Title: ZEAMMB73_Zm00001d017239 – RAN GTPase-activating protein 2, Zea mays

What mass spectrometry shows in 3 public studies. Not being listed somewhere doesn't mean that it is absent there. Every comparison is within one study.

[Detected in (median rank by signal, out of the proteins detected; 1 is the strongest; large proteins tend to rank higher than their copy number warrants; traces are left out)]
  root: no. 530 of 2200 (1 study)
  root (Zea mays with Herbaspirillum seropedicae): no. 610 of 1000 (1 study)
  leaf: no. 1100 of 1700 (1 study)

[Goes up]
  water stress vs well-watered, in leaves of drought-sensitive popcorn inbred line L61 (Zea mays var. everta): 1.6x (n=3)